**Trypanosoma cruzi C4B63_47g111 Multifunctional fusion protein [A0A2V2V9D2]**

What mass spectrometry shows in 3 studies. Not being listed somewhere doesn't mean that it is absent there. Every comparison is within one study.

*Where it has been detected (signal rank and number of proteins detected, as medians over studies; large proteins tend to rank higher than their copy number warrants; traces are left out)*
* cultured cells: no. 170 of 3200 (1 study)
* cultured cells (Trypanosoma cruzi with Rattus norvegicus): no. 680 of 3100 (1 study)
* trypomastigotes: no. 630 of 2300 (1 study)

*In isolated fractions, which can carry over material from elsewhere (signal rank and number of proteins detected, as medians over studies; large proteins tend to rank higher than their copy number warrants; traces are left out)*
* cultured cells, soluble fraction: no. 140 of 2000 (1 study)

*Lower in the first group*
* Trypanosoma cruzi Sylvio X10 amastigotes purified from infected H9-C2 cardiomyocyte cultures vs Trypanosoma cruzi Sylvio X10 epimastigotes from axenic culture; amastigotes vs epimastigotes: 3.1-fold (n=4)
* Trypanosoma cruzi Sylvio X10 cell culture-derived trypomastigotes from infected H9-C2 cardiomyocyte cultures vs Trypanosoma cruzi Sylvio X10 epimastigotes from axenic culture; cell-derived trypomastigotes vs epimastigotes: 2.3-fold (n=4)